Slc16a4 Monocarboxylate transporter 5, Mus musculus

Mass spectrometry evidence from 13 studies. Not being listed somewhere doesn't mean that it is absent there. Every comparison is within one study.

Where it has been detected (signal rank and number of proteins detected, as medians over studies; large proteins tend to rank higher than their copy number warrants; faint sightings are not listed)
- brain endothelial cells | no. 3500 of 7200 (1 study)
- kidney | no. 3300 of 6200 (10 studies, middle half 2900 to 4000)
- kidney tubules | no. 3700 of 6600 (1 study)

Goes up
- 4 weeks vs 1 week of age, in kidney of C57BL/6J mice: 3.4× (n=10)

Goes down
- liver-specific Uox knockout vs control, in kidney of mice with hepatocyte-specific Uox deletion and control mice: 2.1× (n=6)

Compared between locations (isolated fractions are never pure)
- kidney vs brain, in Mus musculus: 3.4× higher (n=2)